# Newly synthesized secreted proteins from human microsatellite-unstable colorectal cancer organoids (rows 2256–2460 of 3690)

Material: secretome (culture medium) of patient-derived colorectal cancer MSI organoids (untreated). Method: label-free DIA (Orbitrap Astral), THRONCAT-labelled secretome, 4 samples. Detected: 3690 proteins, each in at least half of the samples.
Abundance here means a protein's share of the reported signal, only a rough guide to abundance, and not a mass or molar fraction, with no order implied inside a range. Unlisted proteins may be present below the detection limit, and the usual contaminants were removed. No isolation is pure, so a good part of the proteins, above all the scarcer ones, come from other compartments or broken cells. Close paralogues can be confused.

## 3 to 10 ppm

| symbol | known location |
| --- | --- |
| APRT | cytoplasm |
| BACC1 | nucleus |
| CDC73 | nucleus |
| CSNK1D/CSNK1E | cytoplasm and nucleus |
| DES | cytoplasm and myofibril |
| DNM1L | cytoplasm and cytosol |
| EHD4 | early endosome membrane and recycling endosome membrane |
| GSPT1/GSPT2 |  |
| HADHA | mitochondrion |
| IPO9 | cytoplasm and nucleus |
| MCM3AP | nucleus and nuclear pore complex |
| NAA25 | cytoplasm |
| PYM1 | cytoplasm and nucleus |
| QTRT1 | cytoplasm and mitochondrion |
| RANBP3 | cytoplasm and nucleus |
| RBM4/RBM4B | nucleus and nucleolus |
| TLE1/TLE4 | nucleus |

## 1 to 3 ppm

| gene | known location |
| --- | --- |
| ABI1 | cytoplasm and nucleus |
| ABO | Golgi and secreted |
| ACP2 | lysosome |
| ACP7 | secreted |
| ACTR1A/ACTR1B | cytoplasm and cytoskeleton |
| ADD3 | cytoplasm and cytoskeleton |
| ALOX15B | nucleus and cytoplasm |
| AMPD2 |  |
| ANKMY2 | cell projection and cilium |
| AP1M1 | Golgi and cytoplasmic vesicle |
| APIP | cytoplasm |
| ARL8B | late endosome membrane and lysosome |
| ARPIN | cell projection and lamellipodium |
| ARSF | secreted |
| ATP5MG | mitochondrion |
| ATP6V1G1 | apical cell membrane |
| BAG1 | nucleus and cytoplasm |
| BSDC1 |  |
| BTF3 | cytoplasm and nucleus |
| CBX1 | nucleus |
| CC2D1A | cytoplasm and nucleus |
| CDON | cell membrane |
| CHST14 | Golgi |
| CNTN1 | cell membrane |
| COLGALT1 | endoplasmic reticulum |
| CPNE1 | nucleus and cytoplasm |
| CREB1/ATF1 | nucleus |
| CRYBG1 |  |
| CRYZ | cytoplasm |
| CSTF3 | nucleus |
| CUL2 | nucleus |
| CWF19L1 |  |
| DCHS1 | cell membrane |
| DDX46 | nucleus and cajal body |
| DERA | cytoplasm and cytoplasmic granule |
| DHCR7 | endoplasmic reticulum |
| DHRS7 | endoplasmic reticulum |
| DIAPH1 | cell membrane and cell projection |
| DLG1 | cell membrane and basolateral cell membrane |
| DNAJA2 | membrane |
| DNAJC15 | mitochondrion |
| DR1 | nucleus |
| ECPAS | endoplasmic reticulum and endosome |
| EIF4G2 |  |
| ELAC2 | mitochondrion and nucleus |
| EMC1 | endoplasmic reticulum |
| EMC7 | endoplasmic reticulum |
| EPS15 | cytoplasm and cell membrane |
| EPS8 | cytoplasm and cell cortex |
| ERBB3 | cell membrane and secreted |
| ESRP1 | nucleus |
| ETFB | mitochondrion |
| EXOSC7 | nucleus and nucleolus |
| FAHD2A/FAHD2B | mitochondrion |
| FAM3A | secreted |
| FARSA | cytoplasm |
| FBLN2 | secreted and extracellular space |
| FUBP3 | nucleus |
| GAN | cytoplasm and cytoskeleton |
| GBE1 |  |
| GCLM |  |
| GLTP | cytoplasm |
| GNPTAB | Golgi |
| GRSF1 | mitochondrion and cytoplasm |
| GSTT1 | cytoplasm |
| GTF2I | cytoplasm and nucleus |
| H1-10 | nucleus and chromosome |
| HDHD3 |  |
| HIBCH | mitochondrion |
| HLA-F | cell membrane and early endosome membrane |
| IDS | lysosome |
| IGSF9 | cell membrane and synapse |
| IL36RN | cytoplasm and secreted |
| INPP1 |  |
| IRF6 | nucleus and cytoplasm |
| JUNB | nucleus |
| KIF11 | cytoplasm and cytoskeleton |
| KLK14 | secreted and extracellular space |
| KREMEN1 | cell membrane |
| LARP4 | cytoplasm and stress granule |
| LGR4 | cell membrane |
| LIPH | secreted and cell membrane |
| LNPEP | cell membrane and secreted |
| LRBA | cell membrane and endoplasmic reticulum |
| LRP5 | membrane and endoplasmic reticulum |
| LRRC57 | membrane |
| LSM14A | cytoplasm and p-body |
| LSS | endoplasmic reticulum |
| LYPLA2 | cytoplasm |
| MAGOH/MAGOHB | nucleus and cytoplasm |
| MARS1 | cytoplasm and cytosol |
| MDC1 | nucleus and chromosome |
| MDP1 |  |
| MEMO1 |  |
| MISP | cell junction and focal adhesion |
| MMP13 | secreted and extracellular space |
| MPO | lysosome |
| MSH2 | nucleus and chromosome |
| NAAA | lysosome and membrane |
| NADSYN1 |  |
| NCKAP1 | cell membrane and cell projection |
| NDUFA5 | mitochondrion |
| NDUFA6 | mitochondrion |
| NECAP1 | cytoplasmic vesicle and clathrin-coated vesicle membrane |
| NETO2 | membrane |
| NMI | cytoplasm and nucleus |
| NRBP1 | cytoplasm and cell cortex |
| NUDCD3 |  |
| OSGEP | cytoplasm and nucleus |
| PAPOLA | cytoplasm and nucleus |
| PARP4 | cytoplasm and nucleus |
| PCDHB16 | membrane |
| PCOLCE2 | secreted |
| PDGFB | secreted |
| PDHB | mitochondrion |
| PDS5A | nucleus |
| PF4 | secreted |
| PFKP | cytoplasm |
| PGC | secreted |
| PIK3IP1 | cell membrane |
| PLCXD1 | cytoplasm |
| PLOD2 | rough endoplasmic reticulum membrane |
| PLXDC2 | membrane |
| POLR2G | nucleus |
| POR | endoplasmic reticulum |
| PPIL3 |  |
| PPP1CC | cytoplasm and nucleus |
| PPP2R5D | cytoplasm and nucleus |
| PPP4R2 | cytoplasm and cytoskeleton |
| PPT2 | lysosome |
| PSMC4 | cytoplasm and nucleus |
| PSMC5 | cytoplasm and nucleus |
| PSMD1 |  |
| PSMD10 | cytoplasm and nucleus |
| PSMD12 |  |
| PSMD7 |  |
| PSMF1 | cytoplasm and endoplasmic reticulum |
| PSMG2 | nucleus |
| PTP4A2/PTP4A1 | cell membrane and early endosome |
| PUS7 | nucleus |
| QPCTL | Golgi |
| RAB25 | cell membrane and cytoplasmic vesicle |
| RAB5A | cell membrane and early endosome membrane |
| RAB8A | cell membrane and Golgi |
| RAD21 | nucleus and chromosome |
| RBM22 | nucleus and cytoplasm |
| RECQL | nucleus |
| RMDN3 | mitochondrion and cytoplasm |
| RNF25 | cytoplasm |
| RPL36A/RPL36AL | cytoplasm |
| RPL38 | cytoplasm |
| RPRD1B | nucleus |
| RPS23 | cytoplasm and cytosol |
| RPUSD2 |  |
| S100A13 | cytoplasm and secreted |
| SEC16A | endoplasmic reticulum and Golgi |
| SEPTIN8 | cytoplasm and cytoskeleton |
| SMAD4 | cytoplasm and nucleus |
| SMAP1 | cell membrane |
| SMPDL3B | secreted and cell membrane |
| SMU1 | cytoplasm and nucleus |
| SNRPA1 | nucleus |
| SNX1 | endosome membrane and Golgi |
| SNX6 | early endosome and early endosome membrane |
| SRP54 | nucleus and cytoplasm |
| SRSF4 | nucleus |
| STOM | cell membrane and cytoplasm |
| SUCO | rough endoplasmic reticulum membrane |
| SYNE1 | nucleus and cytoplasm |
| TNFSF9 | membrane |
| TNIK | nucleus and cytoplasm |
| TPRG1 | cytoplasm |
| TRIR |  |
| TXNDC16 | secreted and endoplasmic reticulum |
| UBL4A | cytoplasm and cytosol |
| UCHL5 | cytoplasm and nucleus |
| UMPS |  |
| UQCC3 | mitochondrion |
| UQCRFS1/UQCRFS1P1 | mitochondrion |
| USP47 | cytoplasm |
| XRN2 | nucleus and nucleolus |
| YTHDF3 | cytoplasm and cytosol |
| ZC3H15 | cytoplasm and nucleus |
| ZMYM4 |  |
| ZNF185 | cytoplasm and cytoskeleton |
| ZNF622 | cytoplasm and nucleus |
| ZNF638 | nucleus |
| ZRANB2 | nucleus |